ABC-type organic anion transporter ABCA8 (ABCA8), Homo sapiens

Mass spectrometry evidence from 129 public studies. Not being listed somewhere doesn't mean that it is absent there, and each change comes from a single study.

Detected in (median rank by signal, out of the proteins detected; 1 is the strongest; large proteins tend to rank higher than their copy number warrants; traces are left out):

• vestibular schwannoma — no. 180 of 530 (1 study)
• right atrium — no. 710 of 5200 (2 studies, 600 to 820)
• peripheral nerve — no. 220 of 450 (1 study)
• mitral valve — no. 690 of 3000 (1 study)
• testis — no. 1000 of 5700 (1 study)
• thoracic aorta — no. 1200 of 6800 (1 study)
• left atrium — no. 1100 of 5300 (1 study)
• synovial membrane — no. 1300 of 7000 (1 study)
• temporal artery — no. 1000 of 4200 (1 study)
• muscle-tendon tissue — no. 870 of 3000 (1 study)
• nasal mucosa — no. 1100 of 4000 (1 study)
• tumor interstitial fluid — no. 830 of 2200 (1 study)
• heart left ventricle — no. 1300 of 5500 (3 studies, 1100 to 1400)
• aortic valve — no. 1100 of 3800 (1 study)
• adrenal gland — no. 1400 of 6300 (3 studies, 1100 to 1900)
• cultured adipocytes — no. 1400 of 6000 (1 study)
• valve interstitial cells — no. 1600 of 7600 (1 study)
• craniopharyngioma — no. 1200 of 3600 (1 study)
• sural nerve — no. 610 of 920 (1 study)
• iris — no. 1100 of 2800 (1 study)
• right ventricle myocardium — no. 1100 of 2600 (1 study)
• right atrial appendage — no. 1400 of 3900 (1 study)
• visceral adipose tissue — no. 1100 of 2400 (2 studies, 1000 to 1100)
• brown adipocytes — no. 1200 of 3100 (1 study)
• colon mucosa — no. 1600 of 4900 (1 study)
• olfactory mucosa — no. 1300 of 3300 (1 study)
• kidney tubulointerstitium — no. 1900 of 6800 (1 study)
• kidney — no. 1900 of 6400 (1 study)
• SGBS preadipocytes — no. 1200 of 2600 (1 study)
• adrenal medulla — no. 1200 of 2400 (1 study)
• midbrain organoids — no. 2000 of 6300 (1 study)
• breast — no. 2300 of 7300 (1 study)
• trigeminal ganglion — no. 1300 of 2300 (1 study)
• thyroid — no. 1300 of 2200 (1 study)
• lung — no. 1900 of 4600 (4 studies, 640 to 4600)
• occipital artery — no. 1900 of 4200 (1 study)
• left ventricle — no. 2100 of 5000 (5 studies, 1200 to 2400)
• synovial fibroblasts — no. 2400 of 6000 (1 study)
• meninges — no. 1500 of 2400 (1 study)
• white matter — no. 2200 of 5200 (2 studies, 2100 to 2400)
• myocardium — no. 2400 of 6000 (1 study)
• left ventricle myocardium — no. 1600 of 2700 (1 study)
• subcutaneous adipose tissue — no. 2200 of 4800 (2 studies, 1800 to 2600)
• esophagus — no. 2500 of 6000 (1 study)
• coronary artery smooth muscle cells — no. 2000 of 3800 (1 study)
• Ewing sarcoma cells — no. 2700 of 7300 (1 study)
• hepatocytes — no. 2200 of 4600 (4 studies, 1400 to 2800)
• skeletal muscle myotubes — no. 2000 of 3400 (2 studies, 1700 to 2300)
• brain — no. 2400 of 4700 (3 studies, 2400 to 3500)
• liver — no. 2500 of 5000 (12 studies, middle half 2100 to 2800)
• skin — no. 1900 of 2900 (5 studies, 1100 to 3300)
• interventricular septum — no. 2600 of 5400 (1 study)
• femoral artery — no. 2200 of 3600 (1 study)
• primary hepatocytes — no. 2700 of 5400 (2 studies, 2500 to 3000)
• skeletal muscle — no. 2100 of 3000 (3 studies, 700 to 2100)
• colon — no. 2500 of 4400 (3 studies, 2300 to 3200)
• heart — no. 2600 of 4300 (2 studies, 2200 to 3000)
• kidney cortex — no. 3100 of 6200 (1 study)
• CA1 region of hippocampus — no. 2900 of 5300 (1 study)
• soleus muscle — no. 2400 of 3600 (1 study)
• medulloblastoma — no. 3400 of 7200 (1 study)
• prefrontal cortex — no. 3900 of 8500 (1 study)
• parietal cortex — no. 2500 of 3700 (1 study)
• MD55A3 cells — no. 3700 of 7700 (1 study)
• dermal fibroblasts — no. 3300 of 5700 (1 study)
• brainstem — no. 2800 of 4000 (1 study)
• substantia nigra — no. 3300 of 5200 (1 study)
• liver spheroids — no. 3600 of 5900 (1 study)
• pelvis bone marrow — no. 3500 of 5500 (1 study)
• lentoid bodies — no. 4500 of 8700 (1 study)
• exocrine pancreas — no. 4000 of 6700 (1 study)
• melanoma — no. 4300 of 7300 (1 study)
• anterior lens capsule — no. 3700 of 5500 (1 study)
• aortic endothelial cells — no. 4700 of 8600 (1 study)
• pancreatic tumor — no. 4600 of 7600 (1 study)
• metastatic pancreatic ductal adenocarcinoma tumor — no. 4400 of 7000 (1 study)
• HUVEC — no. 5100 of 8900 (2 studies, 5000 to 5300)
• liver endothelial cells — no. 5100 of 8400 (1 study)
• hepatic stellate cells — no. 4400 of 6400 (1 study)
• MEL202 R625G-DEG cells — no. 5100 of 7900 (1 study)
• cardiac endothelial cells — no. 5500 of 8400 (1 study)
• colorectal tumor — no. 6700 of 10000 (1 study)

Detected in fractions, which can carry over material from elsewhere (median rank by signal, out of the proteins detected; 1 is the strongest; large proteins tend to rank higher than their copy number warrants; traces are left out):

• pancreatic stellate cells, cell surface — no. 51 of 1800 (1 study)
• aortic valve, extracellular vesicles — no. 95 of 900 (1 study)
• breast adipose tissue, extracellular vesicles — no. 560 of 2300 (1 study)
• lung, extracellular vesicles — no. 500 of 1800 (1 study)
• cerebral cortex, microvessels — no. 1100 of 6100 (1 study)
• retina, RIPA buffer extract — no. 940 of 4600 (1 study)
• brain white matter, myelin — no. 970 of 4600 (1 study)
• spinal cord, synaptoneurosomes — no. 1100 of 5500 (1 study)
• engineered vascular tissue, ECM-enriched extract (guanidine) — no. 2300 of 7800 (1 study)
• engineered vascular tissue, soluble extract — no. 2400 of 8100 (1 study)

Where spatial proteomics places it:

• lysosome — SGBS preadipocytes

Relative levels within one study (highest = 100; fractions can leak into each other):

• stromal vascular fraction 100, white adipose tissue 52, adipocytes 28

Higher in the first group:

• human ASC/TERT1 adipose-derived mesenchymal stem cells carrying an empty vector | osteogenic induction for 14 days vs growth medium (day 0), mock control cells | 2.2× (n=3)
• human HEK293 cells | ATP5F1B knockout vs wild type | quantified only in ATP5F1B KO (n=3)
• fresh-frozen tumour tissue from patients with liver or bile duct cancers | hepatocellular carcinoma vs intrahepatic cholangiocarcinoma on normal liver | 9.6× (n=6)
• human mesenchymal stem cells during induced adipogenic differentiation | day 2 vs day 0 of adipogenic induction, no inhibitor | 2.8× (n=3)

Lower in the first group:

• adrenal gland tissue from children | adrenocortical tumour vs normal adrenal tissue | 2.6× (n=32)
• surgically resected breast tissue from patients with triple-negative breast cancer | triple-negative breast tumor vs matched adjacent non-tumor tissue | 8.9× (n=9)
• brain microvessels isolated from post-mortem human cortex | development group (neonates and infants) vs children and adults | 5.8× (n=10)
• colon tissue from colorectal cancer patients | colorectal cancer tumor vs adjacent normal tissue | 4.1× (n=45)
• adipocytes differentiated in culture from stromal vascular fraction cells of human subcutaneous adipose tissue | rosiglitazone vs solvent control | 2.8× (n=7)
• laser-microdissected epithelial cells from human fallopian tube lesions and high-grade serous carcinoma | invasive carcinoma vs FOXJ1-negative epithelium | 1.8× (n=6)
• ileal biopsies from patients with Crohn's disease | ulcer edge vs paired non-involved tissue | 3.4× (n=8)
• left ventricular myocardial tissue of human adults | aortic valve stenosis vs mitral valve regurgitation | 2.3× (n=17)
• liver tissue from patients with hepatocellular carcinoma | hepatocellular carcinoma tumor vs adjacent non-tumor tissue | 2.6× (n=124)
• early-stage non-small cell lung cancer tumours | large cell carcinoma vs adenocarcinoma | 1.9× (n=22)
• human MD55A3 melanoma cells | IFNγ (250 U/ml, 48 h) vs untreated | 6.3× (n=2)
• in vitro differentiated human SGBS adipocytes | rosiglitazone vs DMSO (4 days) | 1.5× (n=4)
• in vitro differentiated human SGBS adipocytes | 10 µM TBBPA vs DMSO (4 days) | 1.9× (n=4)
• in vitro differentiated human SGBS adipocytes | rosiglitazone vs DMSO (8 days) | 1.6× (n=3)
• in vitro differentiated human SGBS adipocytes | 10 µM TBBPA vs DMSO (8 days) | 2.2× (n=4); this study has 2 more such comparisons

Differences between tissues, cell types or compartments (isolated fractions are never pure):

• Homo sapiens extracellular vesicles | adipocyte-fraction EVs vs stromal vascular fraction EVs | 1.8× lower (n=11)
• Homo sapiens | primary adipocytes vs stromal vascular fraction | 3.1× lower (n=7)
• cortical brain tissue of healthy adult humans | isolated cerebral vessels vs bulk cortical tissue | 2.1× higher (n=4)
• Homo sapiens | liver sinusoidal endothelial cells vs hepatocytes | quantified only in Hepatocytes (n=3)
• Homo sapiens | subacromial bursa vs supraspinatus tendon | 3.4× higher (n=7)
• Homo sapiens | fibroblast-like synoviocytes vs mesenchymal stromal cells | 6.6× higher (n=5)
• Homo sapiens | visceral vs subcutaneous adipose tissue | 2.1× higher (n=32)
• Homo sapiens | whole adipose tissue vs stromal vascular fraction | 1.8× lower (n=7)

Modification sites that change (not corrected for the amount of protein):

• K1614 ubiquitylation (GlyGly on lysine) (O94911): left atrial appendage tissue of patients undergoing cardiac valve surgery | atrial fibrillation vs sinus rhythm | 2.1× higher (n=3)
• S1310 phosphorylation (O94911): human cardiac myocytes (HCM) in culture | 10% serum (10 min) vs untreated | 2.6× lower (n=4)